== Mus musculus Spast Spastin ==

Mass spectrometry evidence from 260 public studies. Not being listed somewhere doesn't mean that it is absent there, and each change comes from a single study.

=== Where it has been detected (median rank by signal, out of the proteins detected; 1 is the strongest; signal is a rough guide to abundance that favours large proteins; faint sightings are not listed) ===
- late 1-cell embryo	rank 870 of 5200 (2 studies, 790 to 950)
- late 2-cell embryo	rank 930 of 5200 (2 studies, 830 to 1000)
- MII oocytes	rank 1100 of 5200 (3 studies, 780 to 1600)
- 2-cell embryo	rank 820 of 2200 (1 study)
- cortical neurons (Mus musculus with West Nile virus)	rank 1200 of 4800 (1 study)
- bone marrow pro/pre-B cells	rank 1200 of 4200 (1 study)
- oocytes	rank 1100 of 2800 (6 studies, 340 to 3500)
- primary neurons	rank 2100 of 9200 (1 study)
- small intestine	rank 1800 of 6900 (1 study)
- cortex	rank 1900 of 6700 (1 study)
- full-grown oocytes	rank 1300 of 3200 (2 studies, 1200 to 1500)
- embryo head	rank 2000 of 7400 (1 study)
- pancreas	rank 2200 of 7400 (2 studies, 1100 to 3400)
- spinal cord stem cell cultures	rank 1800 of 4900 (1 study)
- cortical neurons	rank 2000 of 5800 (6 studies, 1200 to 3200)
- BMA3.1A7 cells	rank 2000 of 5500 (1 study)
- Th17 cells	rank 2100 of 6000 (1 study)
- mini-oocytes	rank 2200 of 6000 (1 study)
- embryonic cerebral cortex	rank 2300 of 6200 (2 studies, 1900 to 2600)
- skeletal muscle	rank 2100 of 5100 (4 studies, 1800 to 4200)
- immortalized bone marrow-derived macrophages	rank 1900 of 3900 (4 studies, 1500 to 2900)
- N9 microglia	rank 2500 of 6300 (1 study)
- embryo	rank 2300 of 5400 (2 studies, 810 to 3900)
- NSC-34 cells	rank 2600 of 6300 (1 study)
- fibroblasts	rank 2900 of 7900 (1 study)
- CLU177 cells	rank 2100 of 4100 (1 study)
- brain endothelial cells	rank 2500 of 5500 (1 study)
- bone marrow-derived macrophages	rank 2700 of 6300 (5 studies, 2400 to 3400)
- podocytes	rank 3000 of 7400 (1 study)
- midbrain	rank 2500 of 5100 (1 study)
- sciatic nerve	rank 2900 of 6700 (4 studies, 2200 to 3700)
- brain	rank 2900 of 6800 (18 studies, middle half 2500 to 3800)
- striatum	rank 2800 of 6500 (5 studies, 2400 to 4800)
- E0771 cells	rank 2800 of 6000 (1 study)
- J774A.1 cells	rank 2800 of 5900 (1 study)
- femur	rank 2900 of 6200 (1 study)
- blood progenitor cells	rank 3300 of 8300 (1 study)
- inhibitory forebrain neurons	rank 2200 of 3800 (1 study)
- colon epithelial cells	rank 3100 of 7300 (2 studies, 2900 to 3300)
- cortical astrocytes	rank 3000 of 6500 (1 study)
- neuroblastoma tumor	rank 3400 of 8200 (2 studies, 3300 to 3500)
- activated CD4+ T cells	rank 2500 of 4600 (2 studies, 2100 to 3000)
- RAW264.7 cells	rank 2900 of 5700 (2 studies, 2700 to 3000)
- thalamus	rank 3500 of 8800 (1 study)
- visceral adipose tissue	rank 3600 of 8700 (1 study)
- spermatocytes	rank 3200 of 7000 (1 study)
- lung fibroblasts	rank 3200 of 7100 (1 study)
- lung tumor	rank 2700 of 5000 (2 studies, 1800 to 3600)
- ML-1 cells	rank 3200 of 7000 (1 study)
- glomerulus	rank 3100 of 6200 (2 studies, 2500 to 3600)
- forearm bone	rank 3100 of 6400 (1 study)
- hippocampus	rank 2900 of 5600 (16 studies, middle half 2600 to 3400)
- C2C12 cells	rank 3300 of 7200 (1 study)
- round spermatids	rank 3300 of 7000 (1 study)
- neocortex	rank 2800 of 5100 (1 study)
- heart left ventricle	rank 2900 of 5100 (1 study)
- activated B cells	rank 3500 of 7800 (2 studies, 3200 to 3800)
- intestinal crypts	rank 2600 of 4100 (1 study)
- subcutaneous adipose tissue	rank 3700 of 8700 (1 study)
- hippocampal neurons	rank 3400 of 7300 (2 studies, 2200 to 4700)
- pelvis	rank 3200 of 6100 (1 study)
- Ba/F3 cells	rank 3100 of 5700 (1 study)
- NIH-3T3 cells	rank 3400 of 6800 (2 studies, 2700 to 4100)
- embryonic fibroblasts	rank 3400 of 6800 (13 studies, middle half 3000 to 3600)
- paw skin	rank 3400 of 6900 (2 studies, 2900 to 3900)
- Hoxb8-derived macrophages	rank 2700 of 4300 (1 study)
- cancer-associated fibroblasts	rank 3100 of 5500 (1 study)
- Th2 cells	rank 3500 of 7200 (2 studies, 3100 to 4000)
- corpus callosum	rank 3000 of 5100 (2 studies, 2600 to 3400)
- prefrontal cortex	rank 3300 of 6200 (3 studies, 2300 to 3600)
- hematopoietic progenitor cells	rank 3400 of 6600 (1 study)
- BV-2 cells	rank 3600 of 7100 (2 studies, 2900 to 4200)
- intestinal epithelial cells	rank 3600 of 7300 (1 study)
- cultured hippocampal neurons	rank 2800 of 4400 (1 study)
- hypothalamus	rank 3500 of 6700 (4 studies, 2000 to 4200)
- mast cells	rank 3500 of 6600 (1 study)
- spinal cord neural stem cells	rank 3100 of 5400 (1 study)
- ovary	rank 3900 of 7900 (1 study)
- nucleus accumbens	rank 3200 of 5400 (1 study)
- kidney glomerulus	rank 4100 of 8800 (1 study)
- thymus	rank 3900 of 7900 (2 studies, 3700 to 4100)
- B cells	rank 3600 of 6800 (2 studies, 3100 to 4200)
- heart	rank 3400 of 6000 (2 studies, 2700 to 4200)
- intestine	rank 3900 of 7800 (2 studies, 3700 to 4200)
- naive CD4+ T cells	rank 3000 of 4500 (1 study)
- colon	rank 4200 of 8800 (3 studies, 3600 to 5000)
- bone marrow	rank 3900 of 7600 (2 studies, 3200 to 4600)
- CD8+ T cells	rank 3800 of 7100 (7 studies, 3200 to 5000)
- liver	rank 3600 of 6200 (29 studies, middle half 2900 to 3800)
- cytotoxic T cells	rank 3700 of 6700 (4 studies, 3500 to 4000)
- spermatogonia	rank 3800 of 7300 (1 study)
- cerebellum	rank 3700 of 6600 (5 studies, 2600 to 4100)
- glomeruli	rank 4500 of 9700 (1 study)
- lymph node T cells	rank 3800 of 7000 (1 study)
- dentate gyrus	rank 3200 of 4700 (1 study)
- Hoxb8 progenitor cells	rank 3200 of 4800 (1 study)
- quadriceps muscle	rank 3100 of 4700 (2 studies, 2600 to 3700)
- embryonic stem cells	rank 3600 of 6100 (11 studies, middle half 2800 to 3800)
- microglia	rank 3900 of 7000 (5 studies, 3000 to 4500)
- lung adenocarcinoma cells	rank 3500 of 5500 (1 study)
- hepatoma cells	rank 4300 of 8600 (1 study)
- spleen	rank 4100 of 7800 (6 studies, 2600 to 5700)
- kidney	rank 4500 of 9400 (2 studies, 4000 to 5000)
- pluripotent stem cells	rank 3900 of 7000 (1 study)
- iKras PDAC cells	rank 3400 of 5100 (1 study)
- AML cells	rank 3500 of 5600 (1 study)
- tenocytes	rank 3700 of 6200 (1 study)
- Neuro-2a cells	rank 4000 of 7200 (2 studies, 3800 to 4200)
- natural killer cells	rank 3200 of 4600 (1 study)
- retina	rank 3800 of 6500 (2 studies, 3100 to 4600)
- testis	rank 4400 of 8400 (3 studies, 2600 to 4700)
- head	rank 3600 of 5800 (1 study)
- brown adipose tissue	rank 4300 of 7900 (1 study)
- cerebral cortex	rank 3900 of 6600 (7 studies, 580 to 4600)
- Hepa 1-6 cells	rank 4300 of 7800 (1 study)
- spinal cord macrophages	rank 4500 of 8400 (1 study)
- cultured microglia	rank 4100 of 7000 (1 study)
- IMG microglial cells	rank 4400 of 7700 (2 studies, 4100 to 4600)
- B16 cells	rank 3700 of 5600 (1 study)
- posterior presomitic mesoderm	rank 4300 of 7400 (1 study)
- lung	rank 4400 of 7700 (4 studies, 2600 to 4900)
- CGR8 cells	rank 3900 of 6000 (1 study)
- skin fibroblasts	rank 3700 of 5400 (1 study)
- somites	rank 4400 of 7500 (1 study)
- gastruloids	rank 3800 of 5500 (1 study)
- anterior presomitic mesoderm	rank 4500 of 7500 (1 study)
- muscle stem cells	rank 4300 of 6900 (1 study)
- T cells	rank 4600 of 7400 (1 study)
- γδT17 cells	rank 4100 of 6100 (1 study)
- hepatocytes	rank 4700 of 7700 (2 studies, 4100 to 5300)
- gonadal adipose tissue	rank 4400 of 6400 (1 study)
- stomach	rank 4800 of 7700 (3 studies, 4500 to 5200)
- bone marrow inflammatory monocytes	rank 4500 of 6700 (1 study)
- large intestine	rank 4700 of 7300 (1 study)
- gonadal white adipocytes	rank 4900 of 7600 (1 study)
- CD4+ T cells	rank 4700 of 7200 (4 studies, 3500 to 4900)
- MutuDC cells	rank 4500 of 6400 (1 study)
- peritoneal macrophages	rank 4600 of 6800 (1 study)
- B16-F10 cells	rank 4900 of 7400 (1 study)
- dorsal root ganglion	rank 5500 of 8800 (2 studies, 5100 to 5900)

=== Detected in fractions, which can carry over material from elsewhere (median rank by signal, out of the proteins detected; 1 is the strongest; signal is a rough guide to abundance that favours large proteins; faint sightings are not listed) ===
- inferior colliculus, synaptosome-enriched P2 fraction	rank 1300 of 4700 (1 study)
- cerebral cortex, synaptoneurosomes	rank 2600 of 8600 (1 study)

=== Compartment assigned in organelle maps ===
- endoplasmic reticulum	cortical neurons, primary neurons

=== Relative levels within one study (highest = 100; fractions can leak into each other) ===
- late 1-cell embryo 100, late 2-cell embryo 94, MII oocytes 93, 4-cell embryo 81, down to blastocyst 38
- brain 100, liver 80, kidney 44
- sciatic nerve 100, dorsal spinal cord 99, paw skin 78, dorsal root ganglion 32
- fractions of 4T1 cells: small extracellular vesicles 100, large extracellular vesicles 26, blebbisomes 22, motile vesicles 19, down to 2800 g pellet 16

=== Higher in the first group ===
- activated vs naive — primary B cells from mouse lymph nodes — 1.7-fold (n=3)
- anti-CD40 + IL-4 (40 h) vs naive — B cells purified from lymph nodes of adult C57BL/6 mice — 1.5-fold (n=3)
- ischemia-reperfusion injury vs sham, both on control diet — kidney of male mice — 1.8-fold (n=3)
- ethanol vs untreated, in Bbs4 knockout cells — mouse kidney medullary (KM) cells — quantified only in Bbs4 KO EtOH (n=3)
- p62 T352A knock-in vs p62 wild type, both with hepatocyte Atg7 knockout — cytoplasmic fraction of livers from 3-month-old C57BL/6 mice — 1.8-fold
- postnatal day 5 vs day 2 — oocytes isolated from mouse ovaries — 2.4-fold (n=6)
- postnatal day 21 vs day 15 — oocytes isolated from mouse ovaries — 1.5-fold (n=6)

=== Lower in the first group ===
- blastocyst vs full-grown oocyte — blastocysts from C57BL/6J female x PWK/PhJ male mice, cultured in vitro from 8-cell embryos vs full-grown oocytes of C57BL/6J female mice — 27-fold (n=2)
- APP transgenic vs wild type, both vehicle-treated — cortical membrane fraction of female B6C3F1/J mice, reconstituted in peptidiscs — 1.9-fold (n=3)
- CYLD-deficient vs wild-type, day 3 of reprogramming — mouse embryonic fibroblasts and early iPSC colonies during reprogramming with Yamanaka factors — 1.6-fold (n=3)
- CYLD-deficient vs wild-type, day 4 of reprogramming — mouse embryonic fibroblasts and early iPSC colonies during reprogramming with Yamanaka factors — 1.7-fold (n=3)
- day 4 neutrophils vs day 0 progenitors, control cells — neutrophils differentiated from mouse Hoxb8 cells for 4 days vs mouse Hoxb8 cell-derived progenitors, before differentiation — 1.8-fold (n=3)
- Pam3CSK4 (100 ng/mL, 6 h) vs untreated — immortalized bone-marrow-derived macrophages from mice — 2.1-fold (n=3)
- Pam3CSK4 priming then transfected Kdo2-lipid A vs untreated — immortalized bone-marrow-derived macrophages from mice — 2.2-fold (n=3)
- Pam3CSK4 priming then transfected lipid IVa vs untreated — immortalized bone-marrow-derived macrophages from mice — 1.8-fold (n=3)
- 4 weeks vs 1 week of age — kidney of C57BL/6J mice — 1.8-fold (n=10)
- hepatocyte-specific Atg7 knockout vs control — cytoplasmic fraction of livers from 3-month-old C57BL/6 mice — 1.7-fold
- 4F mini-oocytes (day 21) vs in vivo fully grown oocytes — oocyte-like cells (mini-oocytes) induced in culture from mouse embryonic stem cells vs fully grown oocytes collected from ovaries of mice — 2.4-fold (n=3)
- 8F mini-oocytes (day 21) vs in vivo fully grown oocytes — oocyte-like cells (mini-oocytes) induced in culture from mouse embryonic stem cells vs fully grown oocytes collected from ovaries of mice — 2.6-fold (n=3)
- IFN-γ activation vs resting — phagosomes isolated from RAW264.7 mouse macrophages — 2.2-fold (n=3)

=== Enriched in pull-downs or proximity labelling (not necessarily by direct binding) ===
- Anxa1-Cre APEX2 pull-down vs Cre-negative control, Lrrk2 G2019S vehicle — streptavidin pull-downs of APEX2-biotinylated proteins from the striatum of adult mice with Anxa1-Cre-targeted dopamine axons — quantified only in G2019S vehicle (n=3)

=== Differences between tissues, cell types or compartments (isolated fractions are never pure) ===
- MoVes vs small EVs — extracellular vesicles from mouse 4T1 breast cancer cells — 4.7-fold lower (n=3)
- cTECs vs mTECs — Mus musculus — 1.3-fold lower (n=3)
- dorsal spinal cord vs dorsal root ganglia — Mus musculus — 3.1-fold higher (n=6)
- kidney vs brain — Mus musculus — 2.3-fold lower (n=2)
- kidney vs liver, ZT4 — Mus musculus nuclear extract — 1.8-fold lower (n=3)
- kidney vs liver, ZT7 — Mus musculus nuclear extract — 1.7-fold lower (n=3)
- exosomes vs parental cell lysate — Mus musculus T-cell blasts — quantified only in CD4 exosomes (n=3)

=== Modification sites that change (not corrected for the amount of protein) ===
- S243 phosphorylation (Q9QYY8): insulin (100 nM, 10 min) vs no insulin, in control cells — mouse 3T3-L1 adipocytes differentiated in culture — 1.8-fold lower (n=6)
- S243 phosphorylation (Q9QYY8): insulin (100 nM, 10 min) vs no insulin, in TNF-treated cells — mouse 3T3-L1 adipocytes differentiated in culture — 1.7-fold lower (n=4)
- S243 phosphorylation (Q9QYY8): insulin (100 nM, 10 min) vs no insulin, in MPQ-treated cells — mouse 3T3-L1 adipocytes differentiated in culture — 1.6-fold lower (n=4)
- S243 phosphorylation (Q9QYY8): chronic insulin vs untreated, both insulin-stimulated — mouse 3T3-L1 adipocytes differentiated in culture — 1.9-fold higher (n=4); this study has 2 more such comparisons
- S243 phosphorylation (Q9QYY8): Ybx1 shRNA knockdown vs non-targeting shRNA — mouse Ba/F3 pro-B cells expressing JAK2 V617F — 1.8-fold lower (n=4)
- S243 phosphorylation (Q9QYY8): 72 h of epiblast-like cell induction vs untreated — mouse embryonic stem cells (E14TG2a) differentiated towards epiblast-like cells — quantified only in 0 min (n=4)
- S243 phosphorylation (Q9QYY8): norepinephrine (30 min) vs untreated — isolated pancreatic islets of mice — 1.7-fold lower (n=3)
- S266 phosphorylation (Q9QYY8): insulin (100 nM, 10 min) vs no insulin, in control cells — mouse 3T3-L1 adipocytes differentiated in culture — 2-fold lower (n=6)
- S266 phosphorylation (Q9QYY8): JAK2 V617F vs wild-type JAK2, both untreated — mouse Ba/F3 pro-B cells expressing JAK2 — 1.6-fold higher (n=4)
- S266 phosphorylation (Q9QYY8): 72 h of epiblast-like cell induction vs untreated — mouse embryonic stem cells (E14TG2a) differentiated towards epiblast-like cells — quantified only in 0 min (n=4)
- T301 phosphorylation (Q9QYY8): TrkC D240A;D242A knock-in vs wild type — cortex of 4-6 week-old mice — 1.5-fold higher (n=4)
- T301 phosphorylation (Q9QYY8): 32 °C vs 37 °C, both in 350 mOsm/l medium — quiescent primary lung fibroblasts from mice, grown to confluence in culture — 1.6-fold lower (n=2)